# galU – UTP--glucose-1-phosphate uridylyltransferase, Pseudomonas putida [Q88GA4]

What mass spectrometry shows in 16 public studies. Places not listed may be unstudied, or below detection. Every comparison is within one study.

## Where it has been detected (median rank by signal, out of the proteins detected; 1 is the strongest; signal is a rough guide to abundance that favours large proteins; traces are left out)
cultured cells: rank 320 of 2000 (15 studies, middle half 270 to 390)

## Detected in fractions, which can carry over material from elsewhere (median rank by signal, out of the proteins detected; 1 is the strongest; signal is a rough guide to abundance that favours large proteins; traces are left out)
cultured cells, membranes: rank 300 of 2400 (1 study)

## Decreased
CRISPRi of PP_0813, PP_0814, PP_1769 vs control strain, in Pseudomonas putida KT2440 isoprenol-producing CRISPRi strains: 1.8-fold (n=3)